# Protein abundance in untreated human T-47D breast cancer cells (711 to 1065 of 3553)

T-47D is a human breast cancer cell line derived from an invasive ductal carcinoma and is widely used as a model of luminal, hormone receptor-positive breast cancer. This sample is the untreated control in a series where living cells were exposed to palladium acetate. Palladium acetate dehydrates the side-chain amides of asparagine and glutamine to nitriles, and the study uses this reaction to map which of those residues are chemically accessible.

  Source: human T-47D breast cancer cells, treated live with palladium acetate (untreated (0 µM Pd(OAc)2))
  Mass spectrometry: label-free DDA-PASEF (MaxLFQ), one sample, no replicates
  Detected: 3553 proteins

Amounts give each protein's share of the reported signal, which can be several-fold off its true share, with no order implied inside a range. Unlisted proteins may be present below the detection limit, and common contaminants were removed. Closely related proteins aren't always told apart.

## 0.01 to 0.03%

  ABCF1
  ABHD11
  ACTL6A
  ACTR2
  ADAR
  ADH5
  ADK
  AGTRAP
  AHSA1
  AIMP1
  AKR1A1
  AKR7A2
  ALCAM
  ALDH4A1
  ALDH6A1
  AP1B1
  AP1G1
  AP1M2
  AP2A1
  AP2M1
  APEH
  ARL1
  ARPC2
  ARPC4
  ASL
  ATP1B3
  ATP5MJ
  ATP6V0D1
  ATP6V1A
  ATP6V1B2
  ATP6V1E1
  ATP6V1F
  ATP6V1G1
  B2M
  BDH1
  BPNT1
  BRI3BP
  BROX
  BUB3
  BZW2
  C11orf54
  CA12
  CAPN1
  CAPZA2
  CAT
  CCDC47
  CD47
  CD59
  CDC37
  CHCHD2
  CHORDC1
  CLINT1
  CLPP
  CNN3
  COMT
  CORO1C
  COX17
  CPNE1
  CPT1A
  CRAT
  CRKL
  CSNK2A1
  CSNK2B
  CSTF2
  CTNNA2
  CTNNB1
  CTPS2
  CTSZ
  CUL2
  CYRIB
  DAD1
  DARS2
  DBNL
  DDX1
  DDX39A
  DDX46
  DECR1
  DENR
  DHCR24
  DHRS7
  DHTKD1
  DHX15
  DNAAF5
  DNPH1
  DNTTIP1
  DPM1
  DRAP1
  DSP
  DYNLRB1
  ECI1
  ECI2
  EEF1E1
  EFTUD2
  EIF1AX
  EIF3B
  EIF3C
  EIF3D
  EIF3E
  EIF3I
  EIF3J
  EIF3K
  EIF3M
  EIF4E
  EIF5
  ELOB
  ELOVL5
  EMD
  ENOPH1
  ENY2
  EPCAM
  EPPK1
  ERMP1
  ESD
  FAM120A
  FAM3C
  FAM83H
  FARSB
  FBP1
  FLNA
  FXR1
  GARS1
  GART
  GCN1
  GFPT1
  GFUS
  GGH
  GLUD1
  GLUL
  GNAS
  GNG12
  GRHPR
  GSPT1
  GSR
  GSTK1
  H3-7
  HAT1
  HNRNPH3
  HSPH1
  HUWE1
  IARS1
  IARS2
  IDH1
  IDI1
  IPO5
  IPO7
  ISOC2
  JUP
  KDM2A
  KTN1
  KYNU
  LAMTOR5
  LARP1
  LARS1
  LGALS3BP
  LIMA1
  LNPEP
  LONP1
  LSM2
  LTA4H
  LUC7L3
  LYPLA1
  MACROH2A1
  MAGED2
  MAPT
  MAT2A
  MAT2B
  MCM2
  MCM5
  MCM7
  MCTS1
  MLEC
  MRPL44
  MRPL49
  MRPS22
  MTAP
  MTPN
  MYDGF
  MYG1
  MYO1C
  NAMPT
  NARS1
  NDUFA13
  NDUFA5
  NDUFB11
  NDUFB4
  NDUFB6
  NDUFB9
  NDUFS1
  NDUFS3
  NDUFV2
  NIPSNAP1
  NIPSNAP2
  NIT2
  NME3
  NNT
  NOL3
  NPC2
  NUCKS1
  NUDC
  NUMA1
  NUP98
  OCIAD1
  OGDH
  OLA1
  OPA1
  ORMDL2
  OSBP
  PC
  PDAP1
  PDCD5
  PDXDC1
  PEA15
  PFDN2
  PFDN6
  PFKL
  PFKM
  PGLS
  PICALM
  PNN
  PNP
  POFUT1
  POR
  PPME1
  PRMT1
  PRMT5
  PRPS2
  PSMB2
  PSMB5
  PSMB6
  PSMC4
  PSMD1
  PSMD12
  PSMD3
  PSMD5
  PSMD6
  PSMD8
  PSME2
  PSPC1
  PTGR1
  PTPA
  PTPN1
  PYCR2
  PYGB
  QARS1
  RAB13
  RAB21
  RALA
  RANBP1
  RBM14
  RBM3
  RBM39
  RBM8A
  RDX
  REEP6
  RMDN1
  RNH1
  RPA3
  RPL28
  RPL35
  RPL35A
  RPS11
  RTCB
  S100A13
  S100A6
  SAFB
  SAMHD1
  SARNP
  SARS1
  SBDS
  SCFD1
  SCP2
  SDF2L1
  SEC13
  SEC22B
  SEC23B
  SEPHS1
  SF3B1
  SF3B2
  SF3B3
  SF3B4
  SFXN2
  SLC25A1
  SLC7A5
  SLIRP
  SMG8
  SNRNP70
  SNRPB
  SNRPC
  SNRPD1
  SNX2
  SPCS2
  SPTAN1
  SQOR
  SRP68
  SRPRB
  SRRM2
  SRSF11
  SRSF5
  SRSF6
  SRSF9
  SSR3
  ST14
  STAT3
  STT3A
  SUCLG1
  SUCLG2
  SUMF2
  SURF4
  SYAP1
  SYNJ2BP
  TACSTD2
  TARDBP
  TARS1
  TBRG4
  THRAP3
  TIMM23
  TIMM44
  TKFC
  TLN1
  TM9SF2
  TM9SF3
  TM9SF4
  TMED3
  TMEM205
  TMX1
  TNKS1BP1
  TNPO1
  TOMM22
  TOMM40
  TP53I11
  TPD52
  TPD52L1
  TRA2B
  TRIM25
  TRIP4
  TRMT112
  TSFM
  TSN
  TSTD1
  TUBAL3
  TWF1
  TXN2
  TXNDC12
  TXNDC17
  TXNL1
  UBE2K
  UBQLN4
  UCHL3
  USP14
  VAMP3
  WDR1
  XPO1
  YARS1
  YKT6
  ZNF207